# CD34 (CD34), Bos taurus [A0A3Q1LL53]

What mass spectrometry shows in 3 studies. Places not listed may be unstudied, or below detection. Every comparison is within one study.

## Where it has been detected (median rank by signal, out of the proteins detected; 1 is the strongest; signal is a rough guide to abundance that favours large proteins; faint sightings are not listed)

testis	#1500 of 4400 (1 study)
submandibular gland	#1700 of 3100 (1 study)

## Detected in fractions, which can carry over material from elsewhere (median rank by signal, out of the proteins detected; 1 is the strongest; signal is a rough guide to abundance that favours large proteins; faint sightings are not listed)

heart, mitochondria	#790 of 3500 (1 study)